TMEM179B (Transmembrane protein 179B) in Homo sapiens

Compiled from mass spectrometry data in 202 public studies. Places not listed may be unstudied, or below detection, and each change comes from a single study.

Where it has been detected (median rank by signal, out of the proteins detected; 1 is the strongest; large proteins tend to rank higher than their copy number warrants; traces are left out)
IMR-90 cells  no. 1100 of 7500 (1 study)
differentiated neurons  no. 1400 of 3200 (1 study)
EBC-1 cells  no. 2100 of 7100 (1 study)
3D bone model  no. 1500 of 3300 (1 study)
thoracic aorta  no. 2300 of 6800 (1 study)
A375 cells  no. 2700 of 8000 (3 studies, 1900 to 4800)
cultured cancer cells  no. 2800 of 8300 (1 study)
neutrophils  no. 1500 of 2500 (1 study)
A2780 cells  no. 2800 of 7600 (2 studies, 1200 to 4300)
prostate cancer organoids  no. 2700 of 7100 (1 study)
Merkel cell carcinoma xenograft tumor (Homo sapiens with Mus musculus)  no. 3400 of 11000 (1 study)
H441 cells  no. 2900 of 7700 (2 studies, 2800 to 3000)
limbal epithelial stem cells  no. 2100 of 4100 (1 study)
LNCaP cells  no. 2700 of 6300 (3 studies, 2300 to 4200)
MelJuSo cells  no. 2800 of 6700 (1 study)
ovarian tumor  no. 3100 of 7700 (2 studies, 2900 to 3300)
OCI-AML3 cells  no. 1900 of 2900 (1 study)
microglia  no. 3000 of 7200 (1 study)
valve interstitial cells  no. 3100 of 7600 (1 study)
melanoma cells  no. 2800 of 6100 (2 studies, 2500 to 3100)
MEG-01 cells  no. 3100 of 7400 (1 study)
lung tumor  no. 3000 of 6800 (2 studies, 2900 to 3000)
22Rv1 cells  no. 2600 of 5400 (2 studies, 2000 to 3300)
Hs 578T cells  no. 2800 of 5800 (1 study)
cardiac endothelial cells  no. 3300 of 8400 (1 study)
fibroblasts  no. 2500 of 4700 (2 studies, 2100 to 2900)
HSC-6 cells  no. 2100 of 3200 (1 study)
hepatic stellate cells  no. 3000 of 6400 (1 study)
iPSC-derived retinal pigment epithelium  no. 3200 of 7600 (1 study)
liver  no. 2900 of 6100 (3 studies, 2700 to 3300)
Capan-2 cells  no. 2600 of 4900 (1 study)
Ewing sarcoma cells  no. 3300 of 7300 (1 study)
SCC-25 cells  no. 2200 of 3300 (1 study)
MDA-MB-231 cells  no. 3100 of 6400 (5 studies, 2600 to 4400)
OVCAR-8 cells  no. 3100 of 6000 (1 study)
SK-MEL-28 cells  no. 4100 of 11000 (1 study)
T47D cells  no. 3200 of 6400 (2 studies, 3100 to 3300)
Caco-2 cells  no. 2800 of 4700 (2 studies, 2700 to 2800)
HCT116 cells  no. 3500 of 7400 (5 studies, 3300 to 4000)
blood neutrophils  no. 2800 of 4700 (2 studies, 2700 to 2900)
K562 cells  no. 3400 of 7000 (7 studies, 2800 to 5000)
iPSC-derived midbrain dopaminergic neurons  no. 3400 of 6800 (2 studies, 3100 to 3700)
skin fibroblasts  no. 2900 of 5000 (2 studies, 2800 to 3100)
HPAF-II cells  no. 2900 of 4900 (1 study)
A549-ACE2 cells (Homo sapiens with Severe acute respiratory syndrome coronavirus 2)  no. 3100 of 5700 (1 study)
transplanted colon organoids  no. 3400 of 6700 (1 study)
iPSC-derived astrocytes  no. 3500 of 6900 (2 studies, 3100 to 3900)
astrocytes (Homo sapiens with Human immunodeficiency virus 1 with Severe acute respiratory syndrome coronavirus 2)  no. 3100 of 5600 (1 study)
HPNE cells  no. 3000 of 4900 (1 study)
THP-1 cells  no. 3200 of 5500 (2 studies, 2900 to 3500)
intestinal organoid monolayers (Homo sapiens with microbial community)  no. 3400 of 6300 (1 study)
sperm  no. 3100 of 5000 (3 studies, 2800 to 3100)
aortic endothelial cells  no. 4000 of 8600 (1 study)
A549-ACE2 cells (Homo sapiens with Severe acute respiratory syndrome-related coronavirus)  no. 3300 of 5700 (1 study)
hepatocytes  no. 3100 of 5100 (1 study)
prostate cancer cells  no. 4300 of 9600 (1 study)
A549 cells  no. 3800 of 7400 (10 studies, middle half 3200 to 4400)
endothelial colony forming cells  no. 4100 of 8300 (1 study)
PC-3 cells  no. 3800 of 7200 (4 studies, 2800 to 5000)
A549-ACE2 cells  no. 3400 of 5700 (1 study)
Jurkat cells  no. 4200 of 8400 (3 studies, 1800 to 5400)
DU145 cells  no. 3600 of 6200 (2 studies, 3200 to 3900)
pericytes (Homo sapiens with Severe acute respiratory syndrome coronavirus 2)  no. 3700 of 6500 (1 study)
WM239A cells  no. 3900 of 7200 (1 study)
pericytes (Homo sapiens with Human immunodeficiency virus 1 with Severe acute respiratory syndrome coronavirus 2)  no. 3700 of 6500 (1 study)
dermal fibroblasts  no. 4000 of 7500 (2 studies, 3900 to 4000)
placenta barrier model  no. 3800 of 7000 (1 study)
astrocytes (Homo sapiens with Severe acute respiratory syndrome coronavirus 2)  no. 3400 of 5600 (1 study)
HT-1080 cells  no. 4300 of 8500 (2 studies, 3500 to 5000)
LPS141 cells  no. 3800 of 6600 (1 study)
SK-MEL-2 cells  no. 3800 of 6600 (1 study)
cholangiocytes  no. 4000 of 7500 (1 study)
bronchial epithelial cells  no. 3400 of 5500 (1 study)
PSN1 cells  no. 4400 of 8900 (1 study)
skin  no. 3400 of 5200 (1 study)
craniopharyngioma  no. 3400 of 5300 (1 study)
gastric cancer cell lines  no. 4100 of 7500 (1 study)
SH-SY5Y cells  no. 4100 of 7700 (2 studies, 3800 to 4400)
leukemic stem/progenitor cells  no. 4200 of 7800 (1 study)
DLD-1 cells  no. 4500 of 9300 (2 studies, 4100 to 5000)
differentiated neural progenitor cells  no. 3600 of 5900 (1 study)
astrocytes  no. 3600 of 5600 (1 study)
bronchial epithelial cells (Homo sapiens with Severe acute respiratory syndrome coronavirus 2)  no. 3500 of 5400 (1 study)
HEK293T cells  no. 4300 of 7900 (6 studies, 2600 to 5600)
lung  no. 4500 of 8800 (3 studies, 3700 to 6000)
kidney tubular epithelial cells  no. 4600 of 9200 (1 study)
HUVEC  no. 4600 of 8900 (2 studies, 4200 to 5000)
bronchial epithelial cells (Homo sapiens with Severe acute respiratory syndrome-related coronavirus)  no. 3600 of 5400 (1 study)
LGG275 astrocytoma cells  no. 3600 of 5300 (1 study)
liver endothelial cells  no. 4500 of 8400 (1 study)
SW480 cells  no. 4100 of 6800 (2 studies, 2700 to 5500)
HT-29 cells  no. 4500 of 8300 (4 studies, 3500 to 5100)
kidney endothelial cells  no. 4600 of 8500 (1 study)
blood outgrowth endothelial cells  no. 4500 of 8300 (1 study)
pericytes  no. 4000 of 6500 (1 study)
HEK293 cells  no. 4300 of 7300 (12 studies, middle half 3900 to 5300)
induced pluripotent stem cells  no. 4400 of 7500 (2 studies, 4200 to 4600)
AC16 cells  no. 4100 of 6500 (2 studies)
proximal tubular epithelial cells  no. 4000 of 6400 (1 study)
ME-1 cells  no. 3900 of 5800 (1 study)
lung endothelial cells  no. 4800 of 8500 (1 study)
HAP1 cells  no. 4400 of 7100 (3 studies, 2600 to 5100)
liver metastasis  no. 4400 of 7000 (1 study)
CD8+ CAR-T cells  no. 4200 of 6400 (1 study)
mobilized peripheral blood CD34+ cells  no. 4800 of 8300 (1 study)
MCF7 cells  no. 4700 of 7800 (7 studies, 3000 to 5600)
T-REx-293 cells  no. 5000 of 8900 (1 study)
colon organoids  no. 4600 of 7500 (1 study)
Mono-Mac-6 cells  no. 4100 of 6000 (1 study)
RKO cells  no. 4500 of 7100 (2 studies, 4400 to 4600)
SW1463 cells  no. 5000 of 8600 (1 study)
liver sinusoidal endothelial cells  no. 4400 of 6800 (1 study)
iPSC-derived cardiomyocytes  no. 5000 of 8800 (2 studies, 4500 to 5600)
U2OS cells  no. 4600 of 7100 (2 studies)
TT cells  no. 5000 of 8100 (1 study)
MDA-MB-468 cells  no. 5800 of 11000 (1 study)
HaCaT cells  no. 5300 of 9000 (2 studies, 5200 to 5500)
MIA PaCa-2 cells  no. 5000 of 7700 (2 studies, 4200 to 5700)
HepG2 cells  no. 5000 of 7800 (3 studies, 4600 to 5100)
brain endothelial cells  no. 5300 of 8500 (1 study)
JJN-3 cells  no. 5300 of 8400 (1 study)
retinal pigment epithelium  no. 4900 of 7100 (1 study)
lymphoma cell lines  no. 5600 of 9100 (1 study)
foreskin fibroblasts  no. 5800 of 8800 (1 study)
embryoid bodies  no. 5900 of 8900 (1 study)
embryonic stem cells  no. 6100 of 8900 (1 study)
LS180 cells  no. 7200 of 11000 (1 study)

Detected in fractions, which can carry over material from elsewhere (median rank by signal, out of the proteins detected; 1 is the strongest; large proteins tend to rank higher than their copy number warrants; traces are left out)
ARPE-19 cells, late endosomes  no. 190 of 2400 (1 study)
A549 cells, late endosomes (Homo sapiens with Influenza A virus)  no. 340 of 7200 (1 study)
ARPE-19 cells, early endosomes  no. 470 of 2600 (1 study)
P493-6 cells, membranes  no. 500 of 2700 (1 study)
A549 cells, early endosomes (Homo sapiens with Influenza A virus)  no. 1000 of 7400 (1 study)
ascites, extracellular vesicles  no. 690 of 2900 (1 study)
IMR-90 cells, soluble fraction  no. 1100 of 7100 (1 study)
NB-EBC1 cells, plasma membrane  no. 1200 of 5000 (1 study)
neuroblastoma xenograft, plasma membrane  no. 1300 of 4400 (1 study)

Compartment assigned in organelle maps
Golgi apparatus, including endosome and lysosome  HCC827 cells, MCF7 cells, NCI-H322 cells
lysosome  HEK293 cells

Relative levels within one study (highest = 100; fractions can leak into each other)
BT-549 cells 100, MCF7 cells 78, HCC1187 cells 73, HCC70 cells 69, down to LCC2 cells 47
T47D cells 100, MCF7 cells 88, HCC1419 cells 83, SUM149PT cells 74, down to MDA-MB-157 cells 54
A375 cells 100, SK-MEL-3 cells 58, G-361 cells 41, SK-MEL-1 cells 40, down to RPMI-7951 cells 36
COG-LL-394h cells 100, COG-LL-355h cells 83, TMD5 cells 76, SUP-B15 cells 74, down to CCRF-HSB-2 cells 24
Jurkat cells 100, HEK293T cells 68, CAL-33 cells 61, SK-N-AS cells 38
fractions of MDA-MB-231 cells: small extracellular vesicles 100, blebbisomes 61, large extracellular vesicles 41, motile vesicles 22

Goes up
6 Gy irradiation (48 h) vs untreated, in PBRM1 knockout cells [human 1BR3-hTERT immortalized fibroblasts]: 1.7× (n=2)
gemcitabine (20 nM, 24 h) vs untreated [human A375 melanoma cells]: 1.7× (n=3)
term vs second trimester gestation [extracellular vesicles isolated from human amniotic fluid]: 3.6× (n=6)
HIV-1 and SARS-CoV-2 co-infection vs mock [primary human brain astrocytes cultured from healthy cortical tissue]: 1.5× (n=3)
30 days of differentiation vs undifferentiated stem cells [human neocortex-derived neuroepithelial stem cell cultures]: 3.7× (n=3)
60 days of differentiation vs undifferentiated stem cells [human neocortex-derived neuroepithelial stem cell cultures]: 3.7× (n=3)
90 days of differentiation vs undifferentiated stem cells [human neocortex-derived neuroepithelial stem cell cultures]: 5.4× (n=3)
120 days of differentiation vs undifferentiated stem cells [human neocortex-derived neuroepithelial stem cell cultures]: 1.7× (n=2)
HSV-1 infection 36 h vs 0 h [human gingival fibroblasts cultured in vitro]: 1.7× (n=3)
HSV-1 infection 72 h vs 0 h [human gingival fibroblasts cultured in vitro]: 2.3× (n=3)
5 µM FRB44 vs untreated [patient-derived GNS166 glioma stem cells cultured as adherent neural stem cell cultures]: 2.3× (n=4)
5 µM FRB56 vs untreated [patient-derived GNS166 glioma stem cells cultured as adherent neural stem cell cultures]: 2.4× (n=4)
YRDC knockdown vs control knockdown, both in high threonine medium [human GSC456 glioblastoma stem cells]: 1.5× (n=4)
gefitinib-resistant HCC827/GR vs parental HCC827 [human HCC827 lung adenocarcinoma cells]: 1.7× (n=3)
ATP5F1B knockout vs wild type [human HEK293 cells]: 1.6× (n=3)
vaccinia virus infection (18 h) vs mock [human HFFF-TERT fibroblasts, cell-surface glycoprotein enrichment]: 4.5× (n=2)
miR-940 overexpression vs control pre-miR transfection [human HT-1080 fibrosarcoma cells]: 1.5× (n=4)
PHD2 and GSTP1 double knockout vs control [human HT29 colorectal cancer cells]: 1.7× (n=3)
Inflachromene (5 days) vs untreated [proliferative early-passage human IMR90 lung fibroblasts]: 2.6× (n=3)
day 17 of differentiation vs day 0 [human induced pluripotent stem cells differentiated into keratinocytes in culture]: 2.9× (n=5)
day 4 of differentiation vs day 0 iPSCs [human Ff-I01 iPSCs differentiated into hepatocyte-like cells in 2D culture]: 1.7× (n=2)
day 7 of differentiation vs day 0 iPSCs [human Ff-I01 iPSCs differentiated into hepatocyte-like cells in 2D culture]: 1.6× (n=3)
day 9 of differentiation vs day 0 iPSCs [human Ff-I01 iPSCs differentiated into hepatocyte-like cells in 2D culture]: 1.7× (n=3)
day 11 of differentiation vs day 0 iPSCs [human Ff-I01 iPSCs differentiated into hepatocyte-like cells in 2D culture]: 2.4× (n=3); this study has 3 more such comparisons
LNCaP prostate cancer cells vs benign RWPE-1 cells, both in MEM [human LNCaP prostate cancer cells vs human RWPE-1 benign prostate epithelial cells]: 3.9× (n=3)
TR-57 (150 nM, 48 h) vs DMSO vehicle [human MDA-MB-231 triple-negative breast cancer cells]: 1.8× (n=11)
5 uM brequinar (7 days) vs DMSO [human PaTu-8902 pancreatic cancer cells]: 2× (n=3)
PC3 prostate cancer cells vs benign RWPE-1 cells, both in MEM [human PC3 prostate cancer cells vs human RWPE-1 benign prostate epithelial cells]: 2.6× (n=3)
β-boswellic acid (50 µM, 48 h) vs untreated [human PC-3 prostate cancer cells]: 1.9× (n=3)
palbociclib alone (enlarged) vs palbociclib plus Torin1 for 6 days [human RPE1 cells arrested in G1 with palbociclib]: 1.8× (n=3)
enlarged cells vs contact-inhibited cells, both in palbociclib for 6 days [human RPE1 cells arrested in G1 with palbociclib]: 1.7× (n=3)
differentiated vs undifferentiated, wild type [human SH-SY5Y neuroblastoma cells]: 2.8× (n=3)
retinoic acid in 10% FBS for 6 days vs undifferentiated [human SH-SY5Y neuroblastoma cells]: 2× (n=3)
retinoic acid then retinoic acid plus TPA in 10% FBS for 6 days vs undifferentiated [human SH-SY5Y neuroblastoma cells]: 1.7× (n=3)
aging vs control [human WI-38 fibroblast cells]: 2.2×

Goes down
SARS-CoV-2 infection (24 h) vs mock [human Calu-3 cells]: 1.4× (n=3)
indisulam (24 h) vs DMSO [human HCT116 cells]: 1.6× (n=6)
chronic heat stress 39 °C for 1 day vs 37 °C, wild type [human HEK293T cells]: 2.6× (n=3)
iPSC 201B7 vs parental dermal fibroblasts [human induced pluripotent stem cells 201B7 vs human dermal fibroblasts HDF1388 in culture]: 12× (n=3)
imatinib-resistant ImR vs parental K562, both drug-free [human K562 chronic myeloid leukemia cells and their imatinib-resistant derivative ImR]: 1.4× (n=4)
differentiation day 3 (72 h) vs proliferating myoblasts (day -1) [immortalized human KM155C25 skeletal muscle satellite cells]: 1.3× (n=3)
differentiation day 4 (96 h) vs proliferating myoblasts (day -1) [immortalized human KM155C25 skeletal muscle satellite cells]: 1.5× (n=3)
squamous cell carcinoma vs adenocarcinoma [early-stage non-small cell lung cancer tumours]: 1.3× (n=32)
48 h after enzymatic dissociation vs undissociated monolayer [human induced pluripotent stem cell-derived retinal pigment epithelium monolayers]: 1.5× (n=3)
KSFM vs MEM culture medium in RWPE-1 cells [human RWPE-1 benign prostate epithelial cells]: 1.6× (n=3)
SW620 vs SW480 cells [human SW620 colorectal adenocarcinoma cells vs human SW480 colorectal adenocarcinoma cells]: 1.5× (n=3)
temozolomide for 10 days vs untreated [human U251 glioblastoma cells under continuous temozolomide treatment]: 2.1× (n=5)

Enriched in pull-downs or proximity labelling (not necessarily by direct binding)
EGFP-MAST1 truncation mast27 pull-down vs EGFP alone [GFP-Trap pull-downs from human HEK293 cells overexpressing EGFP-tagged constructs]: quantified only in MAST1 trunc 27 (n=3)
EGFP-MAST1 truncation mast116 pull-down vs EGFP alone [GFP-Trap pull-downs from human HEK293 cells overexpressing EGFP-tagged constructs]: quantified only in MAST1 trunc 116 (n=3)
EGFP-MAST1 truncation mast168 pull-down vs EGFP alone [GFP-Trap pull-downs from human HEK293 cells overexpressing EGFP-tagged constructs]: quantified only in MAST1 trunc 168 (n=3)
biotinylated glycoproteins vs non-biotinylated background, TECPR2 mutant cells [cell surface of human 293T cells]: quantified only in MUT surface (n=4)
alk-16 labelling vs DMSO, both hydroxylamine eluted [click chemistry streptavidin pull-downs (hydroxylamine eluted) from human HEK293T cells]: quantified only in alk-16 (n=3)
673A-MA probe pull-down vs DMSO no-probe control [streptavidin pull-downs from human cells with doxycycline-induced NRAS Q61R expression after 14 days of senescence induction]: quantified only in 673A-MA probe (n=4)

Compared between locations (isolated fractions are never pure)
late vs early endosomes, infected without amphotericin B [Homo sapiens A549 cells]: 4.2× higher (n=3)
membrane/organelle fraction vs cytosol, resting cells [Homo sapiens CD4+ T cells]: 3.1× higher (n=3)
isolated cerebral vessels vs bulk cortical tissue [cortical brain tissue of healthy adult humans]: 3.9× higher (n=4)
immortalized HCMEC/D3 cells vs primary HBMVEC [Homo sapiens]: 1.7× lower (n=3)
MoVes vs small EVs [extracellular vesicles from human MDA-MB-231 breast cancer cells]: 4.4× lower (n=3)

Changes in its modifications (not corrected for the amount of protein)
S205 phosphorylation (Q7Z7N9): copanlisib plus subasumstat (24 h) vs vehicle control (24 h) [human pancreatic ductal adenocarcinoma cells]: 1.9× higher (n=3)
S205 phosphorylation (Q7Z7N9): DYRK1A(WT)-SFB overexpression vs parental [human RPE-1 retinal pigment epithelial cells]: 2.1× higher (n=4)
S205 phosphorylation (Q7Z7N9): kinase-dead DYRK1A(K188R)-SFB vs wild-type DYRK1A-SFB overexpression [human RPE-1 retinal pigment epithelial cells]: 2.2× lower (n=4)
S206 phosphorylation (Q7Z7N9): additional 10% serum (10 min) vs untreated [human SU-DHL-4 cells]: 40× higher (n=4)
S214 phosphorylation (Q7Z7N9): DYRK1A(WT)-SFB overexpression vs parental [human RPE-1 retinal pigment epithelial cells]: 1.4× higher (n=4)
S217 phosphorylation (Q7Z7N9): CRP-XL (10 µg/ml, 5 min) vs resting [washed blood platelets from healthy adult volunteers]: 2.8× higher (n=5)
S217 phosphorylation (Q7Z7N9): vvDD-IL2 vaccinia virus infection vs mock [human PANC-1 pancreatic carcinoma cells]: 1.3× higher (n=4)
S217 phosphorylation (Q7Z7N9): kinase-dead DYRK1A(K188R)-SFB vs wild-type DYRK1A-SFB overexpression [human RPE-1 retinal pigment epithelial cells]: 1.4× lower (n=4)
S34 phosphorylation (Q7Z7N9): DYRK1B-SFB overexpression (doxycycline, 36 h) vs DYRK1B control line [human RPE1 epithelial cells]: 1.6× higher (n=2)